Oryza sativa Os01g0876900, Os01g0876900 protein

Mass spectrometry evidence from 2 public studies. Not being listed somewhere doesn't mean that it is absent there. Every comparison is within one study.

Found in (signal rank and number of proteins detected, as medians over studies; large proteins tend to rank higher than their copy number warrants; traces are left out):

* cultured cells  #600 of 1900 (1 study)
* seed  #2900 of 6000 (1 study)

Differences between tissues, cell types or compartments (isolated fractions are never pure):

* Oryza sativa; seed vs leaf: 2.6× higher (n=3)